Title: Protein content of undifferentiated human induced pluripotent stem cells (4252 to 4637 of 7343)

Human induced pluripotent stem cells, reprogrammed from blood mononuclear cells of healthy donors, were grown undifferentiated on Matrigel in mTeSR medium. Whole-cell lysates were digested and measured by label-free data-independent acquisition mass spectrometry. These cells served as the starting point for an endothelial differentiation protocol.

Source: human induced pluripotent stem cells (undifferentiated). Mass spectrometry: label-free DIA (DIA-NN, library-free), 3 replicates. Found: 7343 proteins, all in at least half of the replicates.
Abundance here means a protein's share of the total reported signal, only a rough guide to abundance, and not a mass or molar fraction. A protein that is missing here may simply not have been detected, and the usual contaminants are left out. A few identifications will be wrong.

rank	gene	description	amount (ppm)	seen in
4252	P3H2	Prolyl 3-hydroxylase 2	13	3/3
4253	NCOA6	Nuclear receptor coactivator 6	13	3/3
4254	HLTF	Helicase-like transcription factor	13	3/3
4255	ABCC5	ATP-binding cassette sub-family C member 5	13	3/3
4256	TENM3	Teneurin-3	13	3/3
4257	KDM5C	Lysine-specific demethylase 5C	13	3/3
4258	PBK	Lymphokine-activated killer T-cell-originated protein kinase	13	3/3
4259	MYO10	Unconventional myosin-X	13	3/3
4260	CIAO2A	Cytosolic iron-sulfur assembly component 2A	13	3/3
4261	MAN1B1	Endoplasmic reticulum mannosyl-oligosaccharide 1,2-alpha-mannosidase	13	3/3
4262	MTHFS	5-formyltetrahydrofolate cyclo-ligase	13	3/3
4263	MTR	Methionine synthase	13	3/3
4264	ZNF622	Cytoplasmic 60S subunit biogenesis factor ZNF622	13	3/3
4265	ARAP3	Arf-GAP with Rho-GAP domain, ANK repeat and PH domain-containing protein 3	13	3/3
4266	BOLA2	BolA-like protein 2	13	3/3
4267	NRP2	Neuropilin-2	13	3/3
4268	LRRC41	Leucine-rich repeat-containing protein 41	13	3/3
4269	EHD1	EH domain-containing protein 1	13	3/3
4270	SPDL1	Protein Spindly	13	3/3
4271	TUT1	Speckle targeted PIP5K1A-regulated poly(A) polymerase	13	3/3
4272	SAR1B	Small COPII coat GTPase SAR1B	13	3/3
4273	RAMAC	RNA guanine-N7 methyltransferase activating subunit	13	3/3
4274	RFX3	Transcription factor RFX3	13	3/3
4275	PRKRIP1	PRKR-interacting protein 1	13	3/3
4276	ATAD5	ATPase family AAA domain-containing protein 5	13	3/3
4277	TAF4	Transcription initiation factor TFIID subunit 4	13	3/3
4278	PIH1D1	PIH1 domain-containing protein 1	13	3/3
4279	TTI1	TELO2-interacting protein 1 homolog	13	3/3
4280	ST6GALNAC3	Alpha-N-acetylgalactosaminide alpha-2,6-sialyltransferase 3	13	3/3
4281	APOOL	MICOS complex subunit MIC27	13	3/3
4282	WDR35	WD repeat-containing protein 35	13	3/3
4283	GDPD1	Lysophospholipase D GDPD1	13	3/3
4284	GTPBP6	Putative GTP-binding protein 6	13	3/3
4285	GK/GK3/GK2	Glycerol kinase	13	3/3
4286	MRPS18C	Small ribosomal subunit protein bS18m	13	3/3
4287	FAR2	Fatty acyl-CoA reductase 2	13	3/3
4288	IMPDH1	Inosine-5'-monophosphate dehydrogenase 1	13	3/3
4289	RNF169	E3 ubiquitin-protein ligase RNF169	13	3/3
4290	HERC5	E3 ISG15--protein ligase HERC5	13	3/3
4291	SBF1	Myotubularin-related protein 5	13	3/3
4292	UTY/KDM6A	Histone demethylase UTY	13	3/3
4293	NUB1	NEDD8 ultimate buster 1	13	3/3
4294	PEDS1	Plasmanylethanolamine desaturase 1	13	3/3
4295	NAA35	N-alpha-acetyltransferase 35, NatC auxiliary subunit	13	3/3
4296	MARS2	Methionine--tRNA ligase, mitochondrial	13	3/3
4297	ZNF280D	Zinc finger protein 280D	13	3/3
4298	BCL2L13	Bcl-2-like protein 13	13	3/3
4299	SUGP1	SURP and G-patch domain-containing protein 1	13	3/3
4300	POLI	DNA polymerase iota	13	3/3
4301	HDAC6	Protein deacetylase HDAC6	13	3/3
4302	THAP12	52 kDa repressor of the inhibitor of the protein kinase	13	3/3
4303	ZNF146	Zinc finger protein OZF	13	3/3
4304	DEPDC1B	DEP domain-containing protein 1B	13	3/3
4305	PEX3	Peroxisomal biogenesis factor 3	13	3/3
4306	EEFSEC	Selenocysteine-specific elongation factor	13	3/3
4307	GLIPR2	Golgi-associated plant pathogenesis-related protein 1	13	3/3
4308	NSUN4	5-cytosine rRNA methyltransferase NSUN4	13	3/3
4309	FBN2	Fibrillin-2	13	3/3
4310	COBL	Protein cordon-bleu	13	3/3
4311	LARP6	La-related protein 6	13	3/3
4312	SLC29A3	Equilibrative nucleoside transporter 3	13	3/3
4313	ATP11C	Phospholipid-transporting ATPase IG	13	3/3
4314	GRIPAP1	GRIP1-associated protein 1	13	3/3
4315	RYBP	RING1 and YY1-binding protein	13	3/3
4316	GCNT2	N-acetyllactosaminide beta-1,6-N-acetylglucosaminyl-transferase	13	3/3
4317	CD200	OX-2 membrane glycoprotein	13	3/3
4318	DNAJC1	DnaJ homolog subfamily C member 1	13	3/3
4319	GPC2	Glypican-2	13	3/3
4320	SLC25A40	Mitochondrial glutathione transporter SLC25A40	13	3/3
4321	WDR41	WD repeat-containing protein 41	13	3/3
4322	ENPP5	Ectonucleotide pyrophosphatase/phosphodiesterase family member 5	13	3/3
4323	DYNC2H1	Cytoplasmic dynein 2 heavy chain 1	13	3/3
4324	TRAPPC12	Trafficking protein particle complex subunit 12	13	3/3
4325	SCAI	Protein SCAI	13	3/3
4326	COQ8A	Atypical kinase COQ8A, mitochondrial	13	3/3
4327	PCGF6	Polycomb group RING finger protein 6	13	3/3
4328	ITGA5	Integrin alpha-5	13	3/3
4329	SFSWAP	Splicing factor, suppressor of white-apricot homolog	13	3/3
4330	TAF1C	TATA box-binding protein-associated factor RNA polymerase I subunit C	13	3/3
4331	TTC38	Tetratricopeptide repeat protein 38	13	3/3
4332	CHD8	Chromodomain-helicase-DNA-binding protein 8	13	3/3
4333	MGAT2	Alpha-1,6-mannosyl-glycoprotein 2-beta-N-acetylglucosaminyltransferase	13	3/3
4334	DOCK6	Dedicator of cytokinesis protein 6	13	3/3
4335	PIMREG	Protein PIMREG	13	3/3
4336	VKORC1	Vitamin K epoxide reductase complex subunit 1	13	3/3
4337	SLC25A36/SLC25A33	Solute carrier family 25 member 36	13	3/3
4338	FKBP9	Peptidyl-prolyl cis-trans isomerase FKBP9	13	3/3
4339	JADE3	Protein Jade-3	13	3/3
4340	GPR107	Protein GPR107	13	3/3
4341	FAM210A	Protein FAM210A	13	3/3
4342	ZFYVE21	Zinc finger FYVE domain-containing protein 21	13	3/3
4343	CBR3	Carbonyl reductase [NADPH] 3	13	3/3
4344	ZBTB2	Zinc finger and BTB domain-containing protein 2	13	3/3
4345	MED27	Mediator of RNA polymerase II transcription subunit 27	13	3/3
4346	TANC2	Protein TANC2	13	3/3
4347	TJP3	Tight junction protein ZO-3	13	3/3
4348	PRKCB/PRKCA	Protein kinase C beta type	13	3/3
4349	EMC6	ER membrane protein complex subunit 6	13	3/3
4350	NMNAT1	Nicotinamide/nicotinic acid mononucleotide adenylyltransferase 1	13	3/3
4351	ARL15	ADP-ribosylation factor-like protein 15	13	3/3
4352	MEPCE	7SK snRNA methylphosphate capping enzyme	13	3/3
4353	SIPA1L3	Signal-induced proliferation-associated 1-like protein 3	13	3/3
4354	FAM221A	Protein FAM221A	13	3/3
4355	EPHA8/EPHA5/EPHB4	Ephrin type-A receptor 8	12	3/3
4356	OMA1	Metalloendopeptidase OMA1, mitochondrial	12	3/3
4357	THEM6	Protein THEM6	12	3/3
4358	UST	Uronyl 2-sulfotransferase	12	3/3
4359	OPLAH	5-oxoprolinase	12	3/3
4360	ARHGEF11	Rho guanine nucleotide exchange factor 11	12	3/3
4361	CCDC127	Coiled-coil domain-containing protein 127	12	3/3
4362	TCEAL4	Transcription elongation factor A protein-like 4	12	3/3
4363	YEATS2	YEATS domain-containing protein 2	12	3/3
4364	BRMS1L	Breast cancer metastasis-suppressor 1-like protein	12	3/3
4365	PPM1A	Protein phosphatase 1A	12	3/3
4366	CHUK	Inhibitor of nuclear factor kappa-B kinase subunit alpha	12	3/3
4367	DUSP3	Dual specificity protein phosphatase 3	12	3/3
4368	PRCC	Proline-rich protein PRCC	12	3/3
4369	ALKBH5	RNA demethylase ALKBH5	12	3/3
4370	CLYBL	Citramalyl-CoA lyase, mitochondrial	12	3/3
4371	EXTL3	Exostosin-like 3	12	3/3
4372	CPPED1	Serine/threonine-protein phosphatase CPPED1	12	3/3
4373	PTPRD/PTPRS	Receptor-type tyrosine-protein phosphatase delta	12	3/3
4374	NUBPL	Iron-sulfur cluster transfer protein NUBPL	12	3/3
4375	COL4A2	Collagen alpha-2(IV) chain	12	3/3
4376	STK10	Serine/threonine-protein kinase 10	12	3/3
4377	ISCA1	Iron-sulfur cluster assembly 1 homolog, mitochondrial	12	3/3
4378	ALDH1A1/ALDH2	Aldehyde dehydrogenase 1A1	12	3/3
4379	JPH1	Junctophilin-1	12	3/3
4380	AKT2	RAC-beta serine/threonine-protein kinase	12	3/3
4381	PDRG1	p53 and DNA damage-regulated protein 1	12	3/3
4382	DNAJB5	DnaJ homolog subfamily B member 5	12	3/3
4383	TCTN3	Tectonic-3	12	3/3
4384	HMGCR	3-hydroxy-3-methylglutaryl-coenzyme A reductase	12	3/3
4385	CDK5RAP1	Mitochondrial tRNA methylthiotransferase CDK5RAP1	12	3/3
4386	TPRKB	EKC/KEOPS complex subunit TPRKB	12	3/3
4387	FZD7	Frizzled-7	12	3/3
4388	DCAF11	DDB1- and CUL4-associated factor 11	12	3/3
4389	FHOD1	FH1/FH2 domain-containing protein 1	12	3/3
4390	MINDY3	Ubiquitin carboxyl-terminal hydrolase MINDY-3	12	3/3
4391	GALNT3	Polypeptide N-acetylgalactosaminyltransferase 3	12	3/3
4392	UBE2L6	Ubiquitin/ISG15-conjugating enzyme E2 L6	12	3/3
4393	MIOS	GATOR2 complex protein MIOS	12	3/3
4394	GGT1/GGT2P	Glutathione hydrolase 1 proenzyme	12	3/3
4395	VPS33A	Vacuolar protein sorting-associated protein 33A	12	3/3
4396	MTX3	Metaxin-3	12	3/3
4397	MRI1	Methylthioribose-1-phosphate isomerase	12	3/3
4398	MTIF2	Translation initiation factor IF-2, mitochondrial	12	3/3
4399	STEAP2	Metalloreductase STEAP2	12	3/3
4400	P4HA2	Prolyl 4-hydroxylase subunit alpha-2	12	3/3
4401	MON2	Protein MON2 homolog	12	3/3
4402	VLDLR	Very low-density lipoprotein receptor	12	3/3
4403	NGLY1	Peptide-N(4)-(N-acetyl-beta-glucosaminyl)asparagine amidase	12	3/3
4404	TAF2	Transcription initiation factor TFIID subunit 2	12	3/3
4405	EPB41L3	Band 4.1-like protein 3	12	3/3
4406	CHST6	Carbohydrate sulfotransferase 6	12	3/3
4407	SLC25A29	Mitochondrial basic amino acids transporter	12	3/3
4408	DNM1	Dynamin-1	12	3/3
4409	TSEN34	tRNA-splicing endonuclease subunit Sen34	12	3/3
4410	CPNE2	Copine-2	12	3/3
4411	ASCC1	Activating signal cointegrator 1 complex subunit 1	12	3/3
4412	IBA57	Iron-sulfur cluster assembly factor IBA57, mitochondrial	12	3/3
4413	MRM1	rRNA methyltransferase 1, mitochondrial	12	3/3
4414	KLHL9/KLHL13	Kelch-like protein 9	12	3/3
4415	ERGIC2	Endoplasmic reticulum-Golgi intermediate compartment protein 2	12	3/3
4416	CAMK2B/CAMK2G	Calcium/calmodulin-dependent protein kinase type II subunit beta	12	3/3
4417	AHCYL2	Adenosylhomocysteinase 3	12	3/3
4418	DFFA	DNA fragmentation factor subunit alpha	12	3/3
4419	RECQL5	ATP-dependent DNA helicase Q5	12	3/3
4420	AKAP13	A-kinase anchor protein 13	12	3/3
4421	C1GALT1	Glycoprotein-N-acetylgalactosamine 3-beta-galactosyltransferase 1	12	3/3
4422	ARL6IP4	ADP-ribosylation factor-like protein 6-interacting protein 4	12	3/3
4423	ERC1	ELKS/Rab6-interacting/CAST family member 1	12	3/3
4424	MAP3K4	Mitogen-activated protein kinase kinase kinase 4	12	3/3
4425	PI4KB	Phosphatidylinositol 4-kinase beta	12	3/3
4426	CDK17	Cyclin-dependent kinase 17	12	3/3
4427	MYSM1	Deubiquitinase MYSM1	12	3/3
4428	ADI1	Acireductone dioxygenase	12	3/3
4429	PYCR3	Pyrroline-5-carboxylate reductase 3	12	3/3
4430	UAP1	UDP-N-acetylhexosamine pyrophosphorylase	12	3/3
4431	SPG11	Spatacsin	12	3/3
4432	MED12	Mediator of RNA polymerase II transcription subunit 12	12	3/3
4433	RETREG2	Reticulophagy regulator 2	12	3/3
4434	DHRSX	Polyprenol dehydrogenase	12	3/3
4435	PLEKHG2	Pleckstrin homology domain-containing family G member 2	12	3/3
4436	DYNLL1	Dynein light chain 1, cytoplasmic	12	3/3
4437	MAPKAPK3	MAP kinase-activated protein kinase 3	12	3/3
4438	VPS36	Vacuolar protein-sorting-associated protein 36	12	3/3
4439	MTFR2	Mitochondrial fission regulator 2	12	3/3
4440	TBCEL	Tubulin-specific chaperone cofactor E-like protein	12	3/3
4441	ASPSCR1	Tether containing UBX domain for GLUT4	12	3/3
4442	CAAP1	Caspase activity and apoptosis inhibitor 1	12	3/3
4443	DHODH	Dihydroorotate dehydrogenase (quinone), mitochondrial	12	3/3
4444	RHPN2	Rhophilin-2	12	3/3
4445	RREB1	Ras-responsive element-binding protein 1	12	3/3
4446	GEMIN8	Gem-associated protein 8	12	3/3
4447	C3orf38	Uncharacterized protein C3orf38	12	3/3
4448	MICOS13	MICOS complex subunit MIC13	12	3/3
4449	POLG	DNA polymerase subunit gamma-1	12	3/3
4450	MOCS2	Molybdopterin synthase catalytic subunit	12	3/3
4451	MALT1	Mucosa-associated lymphoid tissue lymphoma translocation protein 1	12	3/3
4452	EPS8L1	Epidermal growth factor receptor kinase substrate 8-like protein 1	12	3/3
4453	REXO2	Oligoribonuclease, mitochondrial	12	3/3
4454	RAB4B	Ras-related protein Rab-4B	12	3/3
4455	MT-ND4	NADH-ubiquinone oxidoreductase chain 4	12	3/3
4456	MLYCD	Malonyl-CoA decarboxylase, mitochondrial	12	3/3
4457	CCDC88C	Protein Daple	12	3/3
4458	RAB33A/RAB33B	Ras-related protein Rab-33A	12	3/3
4459	GNB1L	Guanine nucleotide-binding protein subunit beta-like protein 1	12	3/3
4460	ATP11A	Phospholipid-transporting ATPase IH	12	3/3
4461	RAVER2	Ribonucleoprotein PTB-binding 2	12	3/3
4462	ARMC9	LisH domain-containing protein ARMC9	12	3/3
4463	MED30	Mediator of RNA polymerase II transcription subunit 30	12	3/3
4464	SLC35E1	Solute carrier family 35 member E1	12	3/3
4465	FAM118B	Protein FAM118B	12	3/3
4466	KLHL12	Kelch-like protein 12	12	3/3
4467	PLPP6	Polyisoprenoid diphosphate/phosphate phosphohydrolase PLPP6	12	3/3
4468	ING2	Inhibitor of growth protein 2	12	3/3
4469	FBLN1	Fibulin-1	12	3/3
4470	RDH13	Retinol dehydrogenase 13	12	3/3
4471	SUMO1	Small ubiquitin-related modifier 1	12	3/3
4472	TSPAN14	Tetraspanin-14	12	3/3
4473	TWNK	Twinkle mtDNA helicase	12	3/3
4474	PMS2	Mismatch repair endonuclease PMS2	12	3/3
4475	UBQLN4	Ubiquilin-4	12	3/3
4476	RNF138	E3 ubiquitin-protein ligase RNF138	12	3/3
4477	PPFIA1	Liprin-alpha-1	12	3/3
4478	CLCN5	H(+)/Cl(-) exchange transporter 5	12	3/3
4479	FOXO1	Forkhead box protein O1	12	3/3
4480	HS6ST1	Heparan-sulfate 6-O-sulfotransferase 1	12	3/3
4481	DMXL1	DmX-like protein 1	12	3/3
4482	NEK9	Serine/threonine-protein kinase Nek9	12	3/3
4483	MAPKAPK2	MAP kinase-activated protein kinase 2	12	3/3
4484	GM2A	Ganglioside GM2 activator	12	3/3
4485	ANKS1A	Ankyrin repeat and SAM domain-containing protein 1A	12	3/3
4486	MTMR9	Myotubularin-related protein 9	12	3/3
4487	RPS6KB1	Ribosomal protein S6 kinase beta-1	12	3/3
4488	AKT1S1	Proline-rich AKT1 substrate 1	11	3/3
4489	MAP3K7	Mitogen-activated protein kinase kinase kinase 7	11	3/3
4490	CHST14	Carbohydrate sulfotransferase 14	11	3/3
4491	CLCN4/CLCN5	H(+)/Cl(-) exchange transporter 4	11	3/3
4492	JCAD	Junctional cadherin 5-associated protein	11	3/3
4493	TRIP10	Cdc42-interacting protein 4	11	3/3
4494	DUSP16	Dual specificity protein phosphatase 16	11	3/3
4495	FTH1	Ferritin heavy chain	11	3/3
4496	ANGEL2	Protein angel homolog 2	11	3/3
4497	NLRX1	NLR family member X1	11	3/3
4498	ANTXR1	Anthrax toxin receptor 1	11	3/3
4499	ATG12	Ubiquitin-like protein ATG12	11	3/3
4500	RSRC1	Serine/Arginine-related protein 53	11	3/3
4501	CSPG4	Chondroitin sulfate proteoglycan 4	11	3/3
4502	DENND10	DENN domain-containing protein 10	11	3/3
4503	DLC1	Rho GTPase-activating protein 7	11	3/3
4504	TRAPPC3	Trafficking protein particle complex subunit 3	11	3/3
4505	FTSJ1	tRNA (cytidine(32)/guanosine(34)-2'-O)-methyltransferase	11	3/3
4506	OSGEPL1	tRNA N6-adenosine threonylcarbamoyltransferase, mitochondrial	11	3/3
4507	FAM114A2	Protein FAM114A2	11	3/3
4508	LDLRAP1	Low density lipoprotein receptor adapter protein 1	11	3/3
4509	PACS1	Phosphofurin acidic cluster sorting protein 1	11	3/3
4510	EBAG9	Receptor-binding cancer antigen expressed on SiSo cells	11	3/3
4511	TMEM131L	Transmembrane protein 131-like	11	3/3
4512	RWDD4	RWD domain-containing protein 4	11	3/3
4513	RAB19	Ras-related protein Rab-19	11	3/3
4514	CLCN7	H(+)/Cl(-) exchange transporter 7	11	3/3
4515	LRSAM1	E3 ubiquitin-protein ligase LRSAM1	11	3/3
4516	WDR76	WD repeat-containing protein 76	11	3/3
4517	VRK3	Serine/threonine-protein kinase VRK3	11	3/3
4518	KCTD10	BTB/POZ domain-containing adapter for CUL3-mediated RhoA degradation protein 3	11	3/3
4519	SCRN2	Secernin-2	11	3/3
4520	ARHGAP4	Rho GTPase-activating protein 4	11	3/3
4521	RPS6KB2	Ribosomal protein S6 kinase beta-2	11	3/3
4522	ZNF598	E3 ubiquitin-protein ligase ZNF598	11	3/3
4523	DROSHA	Ribonuclease 3	11	3/3
4524	CA14	Carbonic anhydrase 14	11	3/3
4525	HAUS6	HAUS augmin-like complex subunit 6	11	3/3
4526	ZBTB43	Zinc finger and BTB domain-containing protein 43	11	3/3
4527	TRIP11	Thyroid receptor-interacting protein 11	11	3/3
4528	BRCC3	Lys-63-specific deubiquitinase BRCC36	11	3/3
4529	TRMT61B	tRNA (adenine(58)-N(1))-methyltransferase, mitochondrial	11	3/3
4530	ASL	Argininosuccinate lyase	11	3/3
4531	PCYT2	Ethanolamine-phosphate cytidylyltransferase	11	3/3
4532	UXT	Protein UXT	11	3/3
4533	SHTN1	Shootin-1	11	3/3
4534	CCS	Copper chaperone for superoxide dismutase	11	3/3
4535	ANLN	Anillin	11	3/3
4536	XYLT2	Xylosyltransferase 2	11	3/3
4537	H1-6	Histone H1t	11	3/3
4538	FRA10AC1	Protein FRA10AC1	11	3/3
4539	NLGN2	Neuroligin-2	11	3/3
4540	ISG15	Ubiquitin-like protein ISG15	11	3/3
4541	TTC4	Tetratricopeptide repeat protein 4	11	3/3
4542	COA6	Cytochrome c oxidase assembly factor 6 homolog	11	3/3
4543	UBE2J2	Ubiquitin-conjugating enzyme E2 J2	11	3/3
4544	GSTM2	Glutathione S-transferase Mu 2	11	3/3
4545	DOCK10	Dedicator of cytokinesis protein 10	11	3/3
4546	ZNF806		11	2/3
4547	SNX12	Sorting nexin-12	11	3/3
4548	PLEKHA1	Pleckstrin homology domain-containing family A member 1	11	3/3
4549	RBBP9	Serine hydrolase RBBP9	11	3/3
4550	GABRA3	Gamma-aminobutyric acid receptor subunit alpha-3	11	3/3
4551	KAT5	Histone acetyltransferase KAT5	11	3/3
4552	TP53RK	EKC/KEOPS complex subunit TP53RK	11	3/3
4553	ALS2	Alsin	11	3/3
4554	CYBC1	Cytochrome b-245 chaperone 1	11	3/3
4555	STEAP3	Metalloreductase STEAP3	11	3/3
4556	CCDC12	Coiled-coil domain-containing protein 12	11	3/3
4557	INO80E	INO80 complex subunit E	11	3/3
4558	KCNN2	Small conductance calcium-activated potassium channel protein 2	11	3/3
4559	ZMYND11	Zinc finger MYND domain-containing protein 11	11	3/3
4560	MAPK9	Mitogen-activated protein kinase 9	11	3/3
4561	XPO6	Exportin-6	11	3/3
4562	BIRC5	Baculoviral IAP repeat-containing protein 5	11	3/3
4563	PIAS4	E3 SUMO-protein ligase PIAS4	11	3/3
4564	INPPL1	Phosphatidylinositol 3,4,5-trisphosphate 5-phosphatase 2	11	3/3
4565	EPAS1	Endothelial PAS domain-containing protein 1	11	3/3
4566	AP1S1	AP-1 complex subunit sigma-1A	11	3/3
4567	SLC35A4	SLC35A4 upstream open reading frame protein	11	3/3
4568	RFLNA	Refilin-A	11	3/3
4569	LIMK1	LIM domain kinase 1	11	3/3
4570	PIP4P2	Type 2 phosphatidylinositol 4,5-bisphosphate 4-phosphatase	11	3/3
4571	OPA3	Optic atrophy 3 protein	11	3/3
4572	FBXL20	F-box/LRR-repeat protein 20	11	3/3
4573	TMEM120B	Transmembrane protein 120B	11	3/3
4574	GMFB	Glia maturation factor beta	11	3/3
4575	NSMCE2	E3 SUMO-protein ligase NSE2	11	3/3
4576	PPP2R5B	Serine/threonine-protein phosphatase 2A 56 kDa regulatory subunit beta isoform	11	3/3
4577	TRMT61A	tRNA (adenine(58)-N(1))-methyltransferase catalytic subunit TRMT61A	11	3/3
4578	JMJD6	Bifunctional arginine demethylase and lysyl-hydroxylase JMJD6	11	3/3
4579	PALD1	Paladin	11	3/3
4580	ZNF268	Zinc finger protein 268	11	3/3
4581	SMG1	Serine/threonine-protein kinase SMG1	11	3/3
4582	SULT1B1	Sulfotransferase 1B1	11	2/3
4583	DCTN5	Dynactin subunit 5	11	3/3
4584	C9JQL5	Putative dispanin subfamily A member 2d	11	3/3
4585	PPP2R5A	Serine/threonine-protein phosphatase 2A 56 kDa regulatory subunit alpha isoform	11	3/3
4586	CADM4	Cell adhesion molecule 4	11	3/3
4587	OSBPL11	Oxysterol-binding protein-related protein 11	11	3/3
4588	DAPK3	Death-associated protein kinase 3	11	3/3
4589	PFDN6	Prefoldin subunit 6	11	3/3
4590	RAB11FIP1	Rab11 family-interacting protein 1	11	3/3
4591	TAF9B	Transcription initiation factor TFIID subunit 9B	11	3/3
4592	C9orf78	Splicing factor C9orf78	11	3/3
4593	GALM	Galactose mutarotase	11	3/3
4594	RANBP9	Ran-binding protein 9	11	3/3
4595	RIPOR2	Rho family-interacting cell polarization regulator 2	11	3/3
4596	SPART	Spartin	11	3/3
4597	ZNF195	Zinc finger protein 195	11	3/3
4598	NFRKB	Nuclear factor related to kappa-B-binding protein	11	3/3
4599	ACSF3	Malonate--CoA ligase ACSF3, mitochondrial	11	3/3
4600	NAA30	N-alpha-acetyltransferase 30	11	3/3
4601	S100A9	Protein S100-A9	11	3/3
4602	ETV3	ETS translocation variant 3	11	3/3
4603	SVIL	Supervillin	11	3/3
4604	ERLEC1	Endoplasmic reticulum lectin 1	11	3/3
4605	TCF25	Ribosome quality control complex subunit TCF25	11	3/3
4606	OBSL1	Obscurin-like protein 1	11	3/3
4607	GABRB3	Gamma-aminobutyric acid receptor subunit beta-3	11	3/3
4608	ELMO2	Engulfment and cell motility protein 2	11	3/3
4609	MAGED1	Melanoma-associated antigen D1	11	3/3
4610	CCDC154	Coiled-coil domain-containing protein 154	11	3/3
4611	GTPBP8	GTP-binding protein 8	11	3/3
4612	TLN2	Talin-2	11	3/3
4613	MIER1	Mesoderm induction early response protein 1	11	3/3
4614	SHC1	SHC-transforming protein 1	11	3/3
4615	RLF	Zinc finger protein Rlf	11	3/3
4616	ZNF646	Zinc finger protein 646	11	3/3
4617	MPHOSPH6	M-phase phosphoprotein 6	11	3/3
4618	ZNF593	Zinc finger protein 593	11	3/3
4619	RBM24/RBM38	RNA-binding protein 24	11	3/3
4620	POLR2L	DNA-directed RNA polymerases I, II, and III subunit RPABC5	11	3/3
4621	COG7	Conserved oligomeric Golgi complex subunit 7	11	3/3
4622	FBXO11	F-box only protein 11	11	3/3
4623	KANSL3	KAT8 regulatory NSL complex subunit 3	11	3/3
4624	KIF3A	Kinesin-like protein KIF3A	11	3/3
4625	MTMR6	Phosphatidylinositol-3,5-bisphosphate 3-phosphatase MTMR6	11	3/3
4626	FAM234A	Protein FAM234A	11	3/3
4627	COQ6	Ubiquinone biosynthesis monooxygenase COQ6, mitochondrial	11	3/3
4628	CHSY1	Chondroitin sulfate synthase 1	11	3/3
4629	PARL	Presenilin-associated rhomboid-like protein, mitochondrial	11	3/3
4630	SYT2	Synaptotagmin-2	11	3/3
4631	SKP2	S-phase kinase-associated protein 2	11	3/3
4632	MED25	Mediator of RNA polymerase II transcription subunit 25	11	3/3
4633	RAB2B	Ras-related protein Rab-2B	11	3/3
4634	VPS52	Vacuolar protein sorting-associated protein 52 homolog	11	3/3
4635	TMEM219	Insulin-like growth factor-binding protein 3 receptor	11	3/3
4636	SUOX	Sulfite oxidase, mitochondrial	11	3/3
4637	PHF12	PHD finger protein 12	11	3/3